**A0A8W4FRI5 – Ig-like domain-containing protein in Sus scrofa**

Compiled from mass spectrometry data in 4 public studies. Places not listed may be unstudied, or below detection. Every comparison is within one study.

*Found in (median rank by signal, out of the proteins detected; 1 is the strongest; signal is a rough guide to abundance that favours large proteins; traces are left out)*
  lung  #7 of 6100 (1 study)
  blood serum  #7 of 320 (1 study)
  liver  #110 of 1900 (1 study)

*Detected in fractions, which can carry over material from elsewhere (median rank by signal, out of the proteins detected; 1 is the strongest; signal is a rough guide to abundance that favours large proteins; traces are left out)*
  gastric parietal cells, stimulation-associated vesicles  #220 of 2400 (1 study)
  gastric parietal cells, tubulovesicles  #270 of 2400 (1 study)